**Neb-cGP (Neb-cGP, isoform A) in Drosophila melanogaster**

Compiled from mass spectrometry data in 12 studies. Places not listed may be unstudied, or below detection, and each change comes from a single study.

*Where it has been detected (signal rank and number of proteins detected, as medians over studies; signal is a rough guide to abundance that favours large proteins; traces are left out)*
* whole body; #850 of 4300 (2 studies, 270 to 1400)
* head; #1200 of 5300 (3 studies, 890 to 2600)
* flight muscle; #980 of 2200 (1 study)
* testis; #1800 of 5700 (1 study)
* larva; #1800 of 5100 (2 studies, 1000 to 2500)
* female reproductive tract; #1100 of 1700 (1 study)
* male accessory gland; #1100 of 1600 (1 study)
* prepupa; #4400 of 6900 (1 study)

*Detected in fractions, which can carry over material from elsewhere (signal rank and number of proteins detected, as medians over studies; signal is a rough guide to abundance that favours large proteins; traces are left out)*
* Kc167 cells, nucleus; #120 of 3600 (1 study)
* brain, mitochondria; #430 of 2000 (1 study)

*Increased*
* heterozygous atg2 mutation vs mtDNA mutator alone, in whole third instar Drosophila melanogaster larvae: 1.7x (n=4)
* heterozygous tim14 mutation vs mtDNA mutator alone, in whole third instar Drosophila melanogaster larvae: 1.8x (n=4)

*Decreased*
* salm knockdown vs wild type, in indirect flight muscles of adult Drosophila melanogaster: 3.1x (n=2)
* germ-free vs conventionally reared, in whole Drosophila melanogaster flies: 1.7x (n=3)

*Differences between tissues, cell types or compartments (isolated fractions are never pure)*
* jump muscle vs flight muscle, in Drosophila melanogaster: 10x lower (n=2)